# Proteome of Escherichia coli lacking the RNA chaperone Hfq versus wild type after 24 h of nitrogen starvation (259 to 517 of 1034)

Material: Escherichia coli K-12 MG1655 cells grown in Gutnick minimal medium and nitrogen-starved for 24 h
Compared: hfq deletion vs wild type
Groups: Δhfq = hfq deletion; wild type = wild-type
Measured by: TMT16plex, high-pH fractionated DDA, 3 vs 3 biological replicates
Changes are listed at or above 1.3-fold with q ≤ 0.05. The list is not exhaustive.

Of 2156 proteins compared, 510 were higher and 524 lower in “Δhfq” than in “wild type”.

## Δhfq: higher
gene name	description	factor	q
serA	D-3-phosphoglycerate dehydrogenase	2.2x	4e-06
raiA	Ribosome-associated inhibitor A	2.2x	4e-07
uxaA	Altronate dehydratase	2.2x	2e-06
cdh	CDP-diacylglycerol pyrophosphatase	2.2x	2e-07
cnu	OriC-binding nucleoid-associated protein	2.2x	0.0002
ilvC	Ketol-acid reductoisomerase (NADP(+))	2.2x	6e-06
trpE	Anthranilate synthase component 1	2.2x	2e-07
tsx	Nucleoside-specific channel-forming protein Tsx	2.2x	4e-05
ydfI	Uncharacterized oxidoreductase YdfI	2.2x	9e-07
fumA	Fumarate hydratase class I, aerobic	2.2x	4e-07
puuA	Gamma-glutamylputrescine synthetase PuuA	2.2x	5e-07
pspC	Phage shock protein C	2.2x	9e-07
dcuA	C4-dicarboxylate transporter DcuA	2.2x	9e-05
metI	D-methionine transport system permease protein MetI	2.2x	3e-07
fumB	Fumarate hydratase class I, anaerobic	2.1x	5e-07
lplA	Lipoate-protein ligase A	2.1x	2e-07
tyrA	T-protein	2.1x	0.0001
gntK	Thermoresistant gluconokinase	2.1x	8e-06
glnP	Glutamine transport system permease protein GlnP	2.1x	2e-07
gatY	D-tagatose-1,6-bisphosphate aldolase subunit GatY	2.1x	0.0001
yegU	Uncharacterized protein YegU	2.1x	3e-06
yphF	ABC transporter periplasmic-binding protein YphF	2.1x	0.0003
aspC	Aspartate aminotransferase	2.1x	4e-05
ybaK	Cys-tRNA(Pro)/Cys-tRNA(Cys) deacylase YbaK	2.1x	2e-06
hemW	Heme chaperone HemW	2.1x	7e-07
ilvE	Branched-chain-amino-acid aminotransferase	2.1x	4e-07
cysM	Cysteine synthase B	2.1x	3e-07
tyrB	Aromatic-amino-acid aminotransferase	2.1x	0.001
btuB	Vitamin B12 transporter BtuB	2.1x	3e-07
ybjX	Uncharacterized protein YbjX	2.1x	1e-05
mglA	Galactose/methyl galactoside import ATP-binding protein MglA	2x	6e-07
plsC	1-acyl-sn-glycerol-3-phosphate acyltransferase	2x	3e-06
folP	Dihydropteroate synthase	2x	2e-05
murA	UDP-N-acetylglucosamine 1-carboxyvinyltransferase	2x	5e-07
gph	Phosphoglycolate phosphatase	2x	3e-07
trpA	Tryptophan synthase alpha chain	2x	3e-07
yddB	Uncharacterized protein YddB	2x	5e-07
yfeY	Uncharacterized protein YfeY	2x	3e-07
uxuB	D-mannonate oxidoreductase	2x	3e-07
trhP	tRNA hydroxylation protein P	2x	3e-06
ydiY	Uncharacterized protein YdiY	2x	3e-06
pqqL	Probable zinc protease PqqL	2x	3e-07
pyrE	Orotate phosphoribosyltransferase	2x	1e-06
yjiA	Zinc chaperone YjiA	2x	4e-07
cusA	Cation efflux system protein CusA	2x	2e-05
trpB	Tryptophan synthase beta chain	2x	3e-07
yecJ	Uncharacterized protein YecJ	2x	0.0001
lysP	Lysine-specific permease LysP	2x	6e-07
dppB	Dipeptide transport system permease protein DppB	2x	2e-05
waaU	Putative lipopolysaccharide heptosyltransferase 4	2x	4e-07
hscA	Chaperone protein HscA	2x	4e-07
zapE	Cell division protein ZapE	2x	1e-06
tcyN	L-cystine transport system ATP-binding protein TcyN	2x	0.007
patA	Putrescine aminotransferase	2x	6e-07
mcrB	Type IV methyl-directed restriction enzyme EcoKMcrB subunit	2x	4e-07
rng	Ribonuclease G	2x	4e-07
maeA	NAD-dependent malic enzyme	2x	1e-06
ompF	Outer membrane porin F	2x	2e-05
metQ	D-methionine-binding lipoprotein MetQ	2x	9e-07
pheA	Bifunctional chorismate mutase/prephenate dehydratase	2x	4e-07
yeaG	Serine/threonine kinase YeaG	2x	2e-06
dppC	Dipeptide transport system permease protein DppC	2x	2e-06
fabA	3-hydroxydecanoyl-[acyl-carrier-protein] dehydratase	1.9x	1e-05
wbbK	Putative glycosyltransferase WbbK	1.9x	3e-06
nfsA	Oxygen-insensitive NADPH nitroreductase	1.9x	4e-07
argD	Acetylornithine/succinyldiaminopimelate aminotransferase	1.9x	1e-05
ycjW	Uncharacterized HTH-type transcriptional regulator YcjW	1.9x	9e-06
asd	Aspartate-semialdehyde dehydrogenase	1.9x	0.002
paaX	Transcriptional repressor PaaX	1.9x	5e-07
nhaB	Na(+)/H(+) antiporter NhaB	1.9x	5e-07
lysC	Lysine-sensitive aspartokinase 3	1.9x	3e-05
tnaA	Tryptophanase	1.9x	0.0005
galP	Galactose-proton symporter	1.9x	3e-05
mepK	Peptidoglycan L,D-endopeptidase MepK	1.9x	3e-06
purF	Amidophosphoribosyltransferase	1.9x	2e-05
nfo	Endonuclease 4	1.9x	2e-06
fliD	Flagellar hook-associated protein 2	1.9x	7e-06
recA	Protein RecA	1.8x	4e-06
solA	N-methyl-L-tryptophan oxidase	1.8x	2e-06
murJ	Lipid II flippase MurJ	1.8x	3e-06
rdgB	dITP/XTP pyrophosphatase	1.8x	3e-06
bioA	Adenosylmethionine-8-amino-7-oxononanoate aminotransferase	1.8x	8e-06
dut	Deoxyuridine 5'-triphosphate nucleotidohydrolase	1.8x	9e-05
modC	Molybdenum import ATP-binding protein ModC	1.8x	2e-06
dppF	Dipeptide transport ATP-binding protein DppF	1.8x	7e-07
glf	UDP-galactopyranose mutase	1.8x	2e-06
mukE	Chromosome partition protein MukE	1.8x	1e-05
tcyL	L-cystine transport system permease protein TcyL	1.8x	2e-06
dtd	D-aminoacyl-tRNA deacylase	1.8x	2e-05
kduD	2-dehydro-3-deoxy-D-gluconate 5-dehydrogenase	1.8x	3e-06
flhB	Flagellar biosynthetic protein FlhB	1.8x	3e-06
xylF	D-xylose-binding periplasmic protein	1.8x	8e-07
folX	Dihydroneopterin triphosphate 2'-epimerase	1.8x	7e-07
malM	Maltose operon periplasmic protein	1.8x	5e-06
metE	5-methyltetrahydropteroyltriglutamate--homocysteine methyltransferase	1.8x	0.0002
rfbD	dTDP-4-dehydrorhamnose reductase	1.8x	4e-06
bamD	Outer membrane protein assembly factor BamD	1.8x	8e-07
yeeZ	Protein YeeZ	1.8x	1e-06
epd	D-erythrose-4-phosphate dehydrogenase	1.8x	4e-06
glaH	Glutarate 2-hydroxylase	1.8x	7e-06
yaiI	UPF0178 protein YaiI	1.8x	4e-06
fiu	Catecholate siderophore receptor Fiu	1.8x	1e-06
fabY	Probable acyltransferase FabY	1.8x	2e-06
hisG	ATP phosphoribosyltransferase	1.8x	5e-06
wbbI	Beta-1,6-galactofuranosyltransferase WbbI	1.8x	5e-06
thiI	tRNA sulfurtransferase	1.8x	4e-06
eptC	Phosphoethanolamine transferase EptC	1.8x	9e-07
thiG	Thiazole synthase	1.8x	5e-06
rbsB	Ribose import binding protein RbsB	1.8x	2e-06
mrr	Type IV methyl-directed restriction enzyme EcoKMrr	1.8x	2e-06
wcaK	Colanic acid biosynthesis protein WcaK	1.7x	1e-05
ackA	Acetate kinase	1.7x	4e-05
ppc	Phosphoenolpyruvate carboxylase	1.7x	3e-06
pepB	Peptidase B	1.7x	1e-06
metH	Methionine synthase	1.7x	1e-06
dapA	4-hydroxy-tetrahydrodipicolinate synthase	1.7x	6e-06
alaA	Glutamate-pyruvate aminotransferase AlaA	1.7x	1e-05
ftsI	Peptidoglycan D,D-transpeptidase FtsI	1.7x	3e-06
gsiC	Glutathione transport system permease protein GsiC	1.7x	2e-06
hybC	Hydrogenase-2 large chain	1.7x	1e-05
yidR	Uncharacterized protein YidR	1.7x	1e-05
gpmB	Probable phosphoglycerate mutase GpmB	1.7x	1e-06
creA	Protein CreA	1.7x	0.003
dcyD	D-cysteine desulfhydrase	1.7x	0.005
mprA	Transcriptional repressor MprA	1.7x	3e-05
mnmG	tRNA uridine 5-carboxymethylaminomethyl modification enzyme MnmG	1.7x	2e-06
ybjI	5-amino-6-(5-phospho-D-ribitylamino)uracil phosphatase YbjI	1.7x	5e-06
wbbJ	Putative lipopolysaccharide biosynthesis O-acetyl transferase WbbJ	1.7x	2e-06
msrC	Free methionine-R-sulfoxide reductase	1.7x	1e-06

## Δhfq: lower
symbol	protein	factor	q
hflC	Modulator of FtsH protease HflC	2.4x	1e-07
nagB	Glucosamine-6-phosphate deaminase	2.4x	9e-07
yeeY	Uncharacterized HTH-type transcriptional regulator YeeY	2.4x	3e-07
gpr	L-glyceraldehyde 3-phosphate reductase	2.4x	5e-07
viaA	Regulatory protein ViaA	2.4x	2e-07
ybiU	Uncharacterized protein YbiU	2.4x	2e-07
cspE	Cold shock-like protein CspE	2.4x	1e-06
hdhA	7alpha-hydroxysteroid dehydrogenase	2.4x	1e-07
ybaY	Uncharacterized lipoprotein YbaY	2.3x	6e-07
focA	Formate channel FocA	2.3x	1e-07
malP	Maltodextrin phosphorylase	2.3x	5e-07
dkgA	Methylglyoxal reductase DkgA	2.3x	2e-07
fhuF	Ferric siderophore reductase	2.3x	2e-06
malQ	4-alpha-glucanotransferase	2.3x	2e-07
pxpA	5-oxoprolinase subunit A	2.3x	3e-07
yfcH	Epimerase family protein YfcH	2.3x	2e-07
nnr	Bifunctional NAD(P)H-hydrate repair enzyme Nnr	2.3x	3e-07
marC	UPF0056 inner membrane protein MarC	2.3x	3e-07
hchA	Protein/nucleic acid deglycase 1	2.3x	2e-07
chbB	PTS system N,N'-diacetylchitobiose-specific EIIB component	2.3x	9e-07
yobD	UPF0266 membrane protein YobD	2.3x	1e-06
ybaT	Inner membrane transport protein YbaT	2.3x	1e-06
dosP	Oxygen sensor protein DosP	2.2x	3e-07
yaiA	Uncharacterized protein YaiA	2.2x	5e-06
yedK	Abasic site processing protein YedK	2.2x	2e-07
ravA	Regulatory ATPase RavA	2.2x	2e-07
yegP	UPF0339 protein YegP	2.2x	3e-07
cfa	Cyclopropane-fatty-acyl-phospholipid synthase	2.2x	3e-06
yjiN	Uncharacterized protein YjiN	2.2x	2e-07
efp	Elongation factor P	2.2x	6e-07
yfcZ	UPF0381 protein YfcZ	2.2x	3e-07
nanM	N-acetylneuraminate epimerase	2.2x	2e-07
osmE	Osmotically-inducible putative lipoprotein OsmE	2.2x	2e-07
grxC	Glutaredoxin 3	2.2x	6e-07
bisC	Biotin sulfoxide reductase	2.2x	2e-07
yfcF	Glutathione S-transferase YfcF	2.2x	2e-07
cspB	Cold shock-like protein CspB	2.2x	6e-05
ybdR	Uncharacterized zinc-type alcohol dehydrogenase-like protein YbdR	2.2x	2e-07
mltB	Membrane-bound lytic murein transglycosylase B	2.2x	9e-07
add	Adenosine deaminase	2.1x	2e-07
arnC	Undecaprenyl-phosphate 4-deoxy-4-formamido-L-arabinose transferase	2.1x	3e-05
nrdI	Protein NrdI	2.1x	3e-05
glaR	HTH-type transcriptional repressor GlaR	2.1x	1e-05
melA	Alpha-galactosidase	2.1x	1e-06
rclA	Probable pyridine nucleotide-disulfide oxidoreductase RclA	2.1x	3e-07
yhbW	Luciferase-like monooxygenase	2.1x	3e-06
yqiB	Uncharacterized protein YqiB	2.1x	4e-07
ugpB	sn-glycerol-3-phosphate-binding periplasmic protein UgpB	2.1x	3e-07
yciO	Uncharacterized protein YciO	2.1x	3e-07
ychO	Uncharacterized protein YchO	2.1x	3e-06
gss	Bifunctional glutathionylspermidine synthetase/amidase	2.1x	3e-07
potF	Putrescine-binding periplasmic protein PotF	2.1x	3e-07
yggL	Uncharacterized protein YggL	2.1x	3e-07
sseA	3-mercaptopyruvate sulfurtransferase	2.1x	5e-07
yhfG	Uncharacterized protein YhfG	2.1x	0.0001
yafD	UPF0294 protein YafD	2.1x	4e-06
appA	Phytase AppA	2.1x	3e-07
xylB	Xylulose kinase	2x	3e-07
msrA	Peptide methionine sulfoxide reductase MsrA	2x	1e-06
nhaR	Transcriptional activator protein NhaR	2x	1e-06
cbpA	Curved DNA-binding protein	2x	3e-07
aldB	Aldehyde dehydrogenase B	2x	0.0001
btuE	Thioredoxin/glutathione peroxidase BtuE	2x	4e-06
ycjY	Uncharacterized protein YcjY	2x	9e-07
msrB	Peptide methionine sulfoxide reductase MsrB	2x	3e-07
mdtA	Multidrug resistance protein MdtA	2x	3e-07
ypdB	Transcriptional regulatory protein YpdB	2x	1e-06
clsB	Cardiolipin synthase B	2x	6e-07
uvrA	UvrABC system protein A	2x	3e-07
pdeR	Cyclic di-GMP phosphodiesterase PdeR	2x	3e-07
iscA	Iron-binding protein IscA	2x	0.0005
chrR	Quinone reductase	2x	3e-07
rdsA	Ribosomal RNA dihydrouridine synthase	2x	7e-05
apaG	Protein ApaG	2x	4e-07
proX	Glycine betaine/proline betaine-binding periplasmic protein	2x	3e-06
otsB	Trehalose-6-phosphate phosphatase	2x	4e-07
pliG	Inhibitor of g-type lysozyme	2x	5e-07
yhhX	Uncharacterized oxidoreductase YhhX	1.9x	4e-07
trxC	Thioredoxin 2	1.9x	4e-06
qmcA	Protein QmcA	1.9x	4e-07
luxS	S-ribosylhomocysteine lyase	1.9x	2e-06
ydhS	Uncharacterized protein YdhS	1.9x	2e-06
mraZ	Transcriptional regulator MraZ	1.9x	6e-07
mscL	Large-conductance mechanosensitive channel	1.9x	2e-05
yibF	Uncharacterized GST-like protein YibF	1.9x	8e-07
yaeR	Uncharacterized protein YaeR	1.9x	2e-06
yhbS	Uncharacterized N-acetyltransferase YhbS	1.9x	1e-06
curA	NADPH-dependent curcumin reductase	1.9x	5e-07
yjdC	HTH-type transcriptional regulator YjdC	1.9x	5e-07
uspF	Universal stress protein F	1.9x	8e-06
glxK	Glycerate 3-kinase	1.9x	2e-06
yliI	Aldose sugar dehydrogenase YliI	1.9x	1e-05
yajQ	Nucleotide-binding protein YajQ	1.9x	5e-07
moaE	Molybdopterin synthase catalytic subunit	1.9x	6e-07
mdfA	Multidrug transporter MdfA	1.9x	2e-06
dcuB	Anaerobic C4-dicarboxylate transporter DcuB	1.9x	0.004
ybdK	Putative glutamate--cysteine ligase 2	1.9x	3e-06
prlC	Oligopeptidase A	1.8x	6e-07
yraR	Putative NAD(P)-binding protein YraR	1.8x	4e-06
ada	Bifunctional transcriptional activator/DNA repair enzyme Ada	1.8x	1e-05
tqsA	AI-2 transport protein TqsA	1.8x	1e-05
asnA	Aspartate--ammonia ligase	1.8x	8e-06
cdd	Cytidine deaminase	1.8x	6e-07
torT	Periplasmic protein TorT	1.8x	0.0006
yjhU	Uncharacterized transcriptional regulator YjhU	1.8x	6e-07
ruvB	Holliday junction branch migration complex subunit RuvB	1.8x	1e-06
fruA	PTS system fructose-specific EIIB'BC component	1.8x	5e-07
rpoS	RNA polymerase sigma factor RpoS	1.8x	6e-07
gatA	PTS system galactitol-specific EIIA component	1.8x	4e-06
yaeH	UPF0325 protein YaeH	1.8x	7e-07
yedP	Mannosyl-3-phosphoglycerate phosphatase	1.8x	7e-07
pepT	Peptidase T	1.8x	7e-07
uvrY	Response regulator UvrY	1.8x	2e-06
csiE	Stationary phase-inducible protein CsiE	1.8x	1e-06
nuoI	NADH-quinone oxidoreductase subunit I	1.8x	9e-06
gstA	Glutathione S-transferase GstA	1.8x	8e-07
roxA	Ribosomal protein uL16 3-hydroxylase	1.8x	1e-06
pdeK	Probable cyclic di-GMP phosphodiesterase PdeK	1.8x	8e-07
ydeN	Uncharacterized sulfatase YdeN	1.8x	2e-05
ldhA	D-lactate dehydrogenase	1.8x	8e-07
ypfJ	Uncharacterized protein YpfJ	1.8x	8e-07
fdhF	Formate dehydrogenase H	1.8x	0.001
ycfH	Uncharacterized metal-dependent hydrolase YcfH	1.8x	9e-07
ybhG	UPF0194 membrane protein YbhG	1.8x	8e-07
potG	Putrescine transport ATP-binding protein PotG	1.8x	1e-06
pgl	6-phosphogluconolactonase	1.7x	6e-06
sra	Stationary-phase-induced ribosome-associated protein	1.7x	9e-06
ycbB	Probable L,D-transpeptidase YcbB	1.7x	9e-07
mppA	Periplasmic murein peptide-binding protein MppA	1.7x	1e-06
ygaP	Thiosulfate sulfurtransferase YgaP	1.7x	4e-05